## Chlamydomonas reinhardtii CHLRE_12g520200v5, CREG-like beta-barrel domain-containing protein

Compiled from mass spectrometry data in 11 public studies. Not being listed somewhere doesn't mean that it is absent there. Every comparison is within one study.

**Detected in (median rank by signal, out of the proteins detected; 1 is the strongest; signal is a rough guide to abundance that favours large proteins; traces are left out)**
* cultured cells: #1300 of 2700 (9 studies, middle half 1100 to 1700)

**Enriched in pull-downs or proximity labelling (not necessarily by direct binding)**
* anti-HA pull-downs from Chlamydomonas reinhardtii cells | HA-tagged uL5 pull-down (chloramphenicol) vs untagged control pull-down | quantified only in uL5 chloramphenicol (n=3)
* anti-HA pull-downs of plastid ribosomes (uL5c-HA) from Chlamydomonas reinhardtii CC-1690 cells vs anti-HA pull-downs from Chlamydomonas reinhardtii CC-1690 cells without HA-tagged protein | uL5c-HA pull-down vs untagged control, both after 15 min at 40 °C | quantified only in L5-HA 15 min heat (n=3)
* anti-HA pull-downs of plastid ribosomes (uL5c-HA) from Chlamydomonas reinhardtii CC-1690 cells vs anti-HA pull-downs from Chlamydomonas reinhardtii CC-1690 cells without HA-tagged protein | uL5c-HA pull-down vs untagged control, both after 180 min at 40 °C | quantified only in L5-HA 180 min heat (n=3)